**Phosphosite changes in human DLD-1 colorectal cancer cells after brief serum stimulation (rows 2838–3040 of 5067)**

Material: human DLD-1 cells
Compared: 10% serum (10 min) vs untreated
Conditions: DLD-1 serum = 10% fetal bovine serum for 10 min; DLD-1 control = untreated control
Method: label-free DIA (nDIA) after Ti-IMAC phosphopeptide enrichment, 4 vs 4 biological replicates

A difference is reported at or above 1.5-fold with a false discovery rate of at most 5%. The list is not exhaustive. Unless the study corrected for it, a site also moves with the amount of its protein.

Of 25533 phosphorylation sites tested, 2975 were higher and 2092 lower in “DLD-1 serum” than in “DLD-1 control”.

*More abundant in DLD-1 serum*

| symbol | residue | accession | factor | consistent replicates |
| --- | --- | --- | --- | --- |
| OFD1 | Y353 | O75665 | 3.5× | 4/4 |
| SEC23IP | Y266 | Q9Y6Y8 | 3.5× | 4/4 |
| RANBP2 | S1869 | P49792 | 3.5× | 4/4 |
| KMT2A | T314 | Q03164 | 3.5× | 4/4 |
| ZNF326 | S56 | Q5BKZ1 | 3.5× | 4/4 |
| ETV3 | S365 | P41162 | 3.5× | 4/4 |
| ZMIZ2 | T580 | Q8NF64 | 3.5× | 4/4 |
| TAB2 | S524 | Q9NYJ8 | 3.5× | 4/4 |
| PCF11 | T785 | O94913 | 3.5× | 4/4 |
| FAM193B | S785 | Q96PV7 | 3.5× | 4/4 |
| ARHGAP17 | S808 | Q68EM7 | 3.5× | 4/4 |
| POLR1G | S136 | O15446 | 3.5× | 4/4 |
| POLR1G | S128 | O15446 | 3.5× | 4/4 |
| TNRC18 | T1042 | O15417 | 3.5× | 4/4 |
| NR2C2 | S219 | P49116 | 3.5× | 4/4 |
| TNKS1BP1 | S1029 | Q9C0C2 | 3.5× | 4/4 |
| MARK1 | S556 | Q9P0L2 | 3.5× | 4/4 |
| KIF18B | T606 | Q86Y91 | 3.5× | 4/4 |
| MARK2 | S409 | Q7KZI7 | 3.5× | 4/4 |
| RBMX | S332 | P38159 | 3.5× | 4/4 |
| SIN3A | T284 | Q96ST3 | 3.5× | 4/4 |
| CRYBG3 | S1007 | Q68DQ2 | 3.5× | 4/4 |
| PFKFB3 | S461 | Q16875 | 3.5× | 4/4 |
| ZFC3H1 | S1046 | O60293 | 3.5× | 4/4 |
| DUSP8 | S353 | Q13202 | 3.5× | 4/4 |
| ARAF | T181 | P10398 | 3.5× | 4/4 |
| SARG | S429 | Q9BW04 | 3.5× | 4/4 |
| AURKB | T64 | Q96GD4 | 3.5× | 4/4 |
| TRIP10 | S335 | Q15642 | 3.4× | 4/4 |
| RRP1B | S736 | Q14684 | 3.4× | 4/4 |
| PRR12 | Y688 | Q9ULL5 | 3.4× | 4/4 |
| TNKS1BP1 | S228 | Q9C0C2 | 3.4× | 4/4 |
| IRS1 | S629 | P35568 | 3.4× | 4/4 |
| CC2D1A | S253 | Q6P1N0 | 3.4× | 4/4 |
| HDAC7 | S283 | Q8WUI4 | 3.4× | 4/4 |
| ARFIP1 | S36 | P53367 | 3.4× | 4/4 |
| PHLDB1 | S578 | Q86UU1 | 3.4× | 4/4 |
| PDLIM5 | S332 | Q96HC4 | 3.4× | 4/4 |
| ARHGAP5 | S1202 | Q13017 | 3.4× | 4/4 |
| AUP1 | S292 | Q9Y679 | 3.4× | 4/4 |
| BCAR3 | S363 | O75815 | 3.4× | 4/4 |
| DMXL1 | S924 | Q9Y485 | 3.4× | 4/4 |
| AHNAK | S230 | Q09666 | 3.4× | 4/4 |
| TMPO | S310 | P42166 | 3.4× | 4/4 |
| TCF12 | S98 | Q99081 | 3.4× | 4/4 |
| ZDHHC5 | S409 | Q9C0B5 | 3.4× | 4/4 |
| RPRD2 | S1099 | Q5VT52 | 3.4× | 4/4 |
| ZC3H11A | S761 | O75152 | 3.4× | 4/4 |
| KMT2B | T1550 | Q9UMN6 | 3.4× | 4/4 |
| GART | S802 | P22102 | 3.4× | 4/4 |
| KIAA1671 | S465 | Q9BY89 | 3.4× | 4/4 |
| VASP | T335 | P50552 | 3.4× | 4/4 |
| SH2D4A | S315 | Q9H788 | 3.4× | 4/4 |
| PPP1R12A | S507 | O14974 | 3.4× | 4/4 |
| SRRM2 | T2289 | Q9UQ35 | 3.4× | 4/4 |
| AKAP11 | S18 | Q9UKA4 | 3.4× | 4/4 |
| EPN2 | S426 | O95208 | 3.4× | 4/4 |
| ERBIN | S569 | Q96RT1 | 3.4× | 4/4 |
| ATG16L1 | S287 | Q676U5 | 3.4× | 4/4 |
| C9orf72 | S9 | Q96LT7 | 3.4× | 4/4 |
| KIF21A | S853 | Q7Z4S6 | 3.4× | 4/4 |
| LAD1 | S38 | O00515 | 3.4× | 4/4 |
| BICRA | T737 | Q9NZM4 | 3.4× | 4/4 |
| PRKD2 | S214 | Q9BZL6 | 3.4× | 4/4 |
| TRIM13 | S275 | O60858 | 3.4× | 4/4 |
| SSH1 | S897 | Q8WYL5 | 3.4× | 4/4 |
| MRTFB | S209 | Q9ULH7 | 3.3× | 4/4 |
| CDC42EP2 | S141 | O14613 | 3.3× | 4/4 |
| PDCD4 | S76 | Q53EL6 | 3.3× | 4/4 |
| NUP98 | S1034 | P52948 | 3.3× | 4/4 |
| AHNAK | S332 | Q09666 | 3.3× | 4/4 |
| CRYBG2 | S354 | Q8N1P7 | 3.3× | 4/4 |
| NUMA1 | S1945 | Q14980 | 3.3× | 4/4 |
| CRYBG3 | S931 | Q68DQ2 | 3.3× | 4/4 |
| JADE2 | S9 | Q9NQC1 | 3.3× | 4/4 |
| EPS8 | S58 | Q12929 | 3.3× | 4/4 |
| WAC | T293 | Q9BTA9 | 3.3× | 4/4 |
| PHF3 | S1925 | Q92576 | 3.3× | 4/4 |
| SUFU | S346 | Q9UMX1 | 3.3× | 4/4 |
| GAPVD1 | S746 | Q14C86 | 3.3× | 4/4 |
| AMIGO2 | S488 | Q86SJ2 | 3.3× | 4/4 |
| KANK1 | S186 | Q14678 | 3.3× | 4/4 |
| STRN4 | T377 | Q9NRL3 | 3.3× | 4/4 |
| CCNL1 | S166 | Q9UK58 | 3.3× | 4/4 |
| AFG2A | S13 | Q8NB90 | 3.3× | 4/4 |
| ABLIM1 | S465 | O14639 | 3.3× | 4/4 |
| AKAP9 | Y3850 | Q99996 | 3.3× | 4/4 |
| AFDN | S1799 | P55196 | 3.3× | 4/4 |
| RAPGEF6 | S1070 | Q8TEU7 | 3.3× | 4/4 |
| SORBS3 | S606 | O60504 | 3.3× | 4/4 |
| GBF1 | S1785 | Q92538 | 3.3× | 4/4 |
| CEP131 | S731 | Q9UPN4 | 3.3× | 4/4 |
| TIMELESS | S247 | Q9UNS1 | 3.3× | 4/4 |
| KIF3A | S687 | Q9Y496 | 3.3× | 4/4 |
| CAPZA2 | T63 | P47755 | 3.3× | 4/4 |
| RBM34 | S14 | P42696 | 3.3× | 4/4 |
| PARP2 | S226 | Q9UGN5 | 3.3× | 4/4 |
| ABL2 | S936 | P42684 | 3.3× | 4/4 |
| CNNM3 | T665 | Q8NE01 | 3.3× | 4/4 |
| TMC5 | S79 | Q6UXY8 | 3.3× | 4/4 |
| DSG2 | S726 | Q14126 | 3.3× | 4/4 |

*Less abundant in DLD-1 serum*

| gene | residue | protein id | factor | consistent replicates |
| --- | --- | --- | --- | --- |
| GPRIN1 | S64 | Q7Z2K8 | 2.1× | 4/4 |
| PML | S518 | P29590 | 2.1× | 4/4 |
| PPFIA3 | S645 | O75145 | 2.1× | 4/4 |
| AKAP10 | S96 | O43572 | 2.1× | 4/4 |
| ARHGAP32 | S738 | A7KAX9 | 2.1× | 4/4 |
| VDAC3 | T4 | Q9Y277 | 2.1× | 4/4 |
| ABL1 | T814 | P00519 | 2.1× | 4/4 |
| GMIP | S923 | Q9P107 | 2.1× | 4/4 |
| NBEAL1 | S734 | Q6ZS30 | 2.1× | 4/4 |
| TICRR | S1850 | Q7Z2Z1 | 2.1× | 4/4 |
| PCNP | S147 | Q8WW12 | 2.1× | 4/4 |
| ABCC1 | S919 | P33527 | 2.1× | 4/4 |
| WEE1 | T190 | P30291 | 2.1× | 4/4 |
| AJM1 | S448 | C9J069 | 2.1× | 4/4 |
| PACS1 | S355 | Q6VY07 | 2.1× | 4/4 |
| MATR3 | S604 | P43243 | 2.1× | 4/4 |
| SOWAHB | S450 | A6NEL2 | 2.1× | 4/4 |
| AHNAK | S5749 | Q09666 | 2.1× | 4/4 |
| PPP1R13L | S158 | Q8WUF5 | 2.1× | 4/4 |
| KIF24 | S879 | Q5T7B8 | 2.1× | 4/4 |
| ANKRD17 | S2373 | O75179 | 2.1× | 4/4 |
| RC3H2 | T805 | Q9HBD1 | 2.1× | 4/4 |
| EPN1 | T470 | Q9Y6I3 | 2.1× | 4/4 |
| CDC7 | S4 | O00311 | 2.1× | 4/4 |
| FHDC1 | S525 | Q9C0D6 | 2.1× | 4/4 |
| JMJD1C | T505 | Q15652 | 2.1× | 4/4 |
| AHNAK | S1010 | Q09666 | 2.1× | 4/4 |
| EEF2 | T57 | P13639 | 2.1× | 4/4 |
| TNRC6A | S1209 | Q8NDV7 | 2.1× | 4/4 |
| PAK6 | S179 | Q9NQU5 | 2.1× | 4/4 |
| ARHGEF18 | S1264 | Q6ZSZ5 | 2.1× | 4/4 |
| FH | S351 | P07954 | 2.1× | 4/4 |
| PHIP | S683 | Q8WWQ0 | 2.1× | 4/4 |
| TNS1 | S1373 | Q9HBL0 | 2.1× | 4/4 |
| SASH1 | T1030 | O94885 | 2.1× | 4/4 |
| CFAP418 | T18 | Q96NL8 | 2.1× | 4/4 |
| MAP3K1 | S1018 | Q13233 | 2.1× | 4/4 |
| ATAT1 | S315 | Q5SQI0 | 2.1× | 4/4 |
| ARFGAP3 | S428 | Q9NP61 | 2.1× | 4/4 |
| CDCP1 | Y806 | Q9H5V8 | 2.1× | 4/4 |
| ANAPC1 | S731 | Q9H1A4 | 2.1× | 4/4 |
| KIF18B | S639 | Q86Y91 | 2.1× | 4/4 |
| PTPN1 | S50 | P18031 | 2.1× | 4/4 |
| EMD | S87 | P50402 | 2.1× | 4/4 |
| RTKN | S543 | Q9BST9 | 2.1× | 4/4 |
| GTSE1 | S262 | Q9NYZ3 | 2.1× | 4/4 |
| FBXO42 | S587 | Q6P3S6 | 2× | 4/4 |
| SRRM2 | S437 | Q9UQ35 | 2× | 4/4 |
| SMC4 | S27 | Q9NTJ3 | 2× | 4/4 |
| KMT2D | S1180 | O14686 | 2× | 4/4 |
| EPB41L1 | T550 | Q9H4G0 | 2× | 4/4 |
| EPB41L1 | S546 | Q9H4G0 | 2× | 4/4 |
| TRPM7 | S1387 | Q96QT4 | 2× | 4/4 |
| HIVEP3 | S993 | Q5T1R4 | 2× | 4/4 |
| AHR | S81 | P35869 | 2× | 4/4 |
| PARVA | S19 | Q9NVD7 | 2× | 4/4 |
| OFD1 | S762 | O75665 | 2× | 4/4 |
| MPP1 | S110 | Q00013 | 2× | 4/4 |
| KIF1B | S1416 | O60333 | 2× | 4/4 |
| CEP170B | S986 | Q9Y4F5 | 2× | 4/4 |
| CEP170B | S988 | Q9Y4F5 | 2× | 4/4 |
| KAT7 | S57 | O95251 | 2× | 4/4 |
| GAPVD1 | S946 | Q14C86 | 2× | 4/4 |
| NDEL1 | S231 | Q9GZM8 | 2× | 4/4 |
| ABL1 | S683 | P00519 | 2× | 4/4 |
| RPTOR | S859 | Q8N122 | 2× | 4/4 |
| KRT8 | S315 | P05787 | 2× | 4/4 |
| PCF11 | S489 | O94913 | 2× | 4/4 |
| STIM1 | S512 | Q13586 | 2× | 4/4 |
| EFCAB7 | S212 | A8K855 | 2× | 4/4 |
| SSBP3 | S347 | Q9BWW4 | 2× | 4/4 |
| SRRM2 | T2738 and/or S2740 | Q9UQ35 | 2× | 4/4 |
| ZC3H12C | S123 | Q9C0D7 | 2× | 4/4 |
| CEP170 | S446 | Q5SW79 | 2× | 4/4 |
| ANAPC2 | S218 | Q9UJX6 | 2× | 4/4 |
| STIM1 | S608 | Q13586 | 2× | 4/4 |
| NOTCH2 | S2081 | Q04721 | 2× | 4/4 |
| SRSF8 | S2 | Q9BRL6 | 2× | 4/4 |
| JUNB | S117 | P17275 | 2× | 4/4 |
| CARD10 | S549 | Q9BWT7 | 2× | 4/4 |
| SHROOM3 | S213 | Q8TF72 | 2× | 4/4 |
| HTT | S1177 | P42858 | 2× | 4/4 |
| SATB2 | S200 | Q9UPW6 | 2× | 4/4 |
| PAK6 | S207 | Q9NQU5 | 2× | 4/4 |
| SH3RF1 | S125 | Q7Z6J0 | 2× | 4/4 |
| EPB41L1 | S461 | Q9H4G0 | 2× | 4/4 |
| PDCD11 | S926 | Q14690 | 2× | 4/4 |
| TNRC6B | S1816 | Q9UPQ9 | 2× | 4/4 |
| MTCL1 | S196 | Q9Y4B5 | 2× | 4/4 |
| DOCK7 | S30 | Q96N67 | 2× | 4/4 |
| BRPF1 | S922 | P55201 | 2× | 4/4 |
| PDE5A | S86 | O76074 | 2× | 4/4 |
| YAP1 | S105 | P46937 | 2× | 4/4 |
| DUS3L | T273 | Q96G46 | 2× | 4/4 |
| RRP1B | T728 | Q14684 | 2× | 4/4 |
| RETREG1 | S153 | Q9H6L5 | 2× | 4/4 |
| SRRM1 | S605 | Q8IYB3 | 2× | 4/4 |
| MAST2 | S66 | Q6P0Q8 | 2× | 4/4 |
| ENO1 | S14 | P06733 | 2× | 4/4 |
| TP53BP1 | S630 | Q12888 | 2× | 4/4 |
| MARCKS | T150 | P29966 | 2× | 4/4 |
| RASAL2 | S739 | Q9UJF2 | 2× | 4/4 |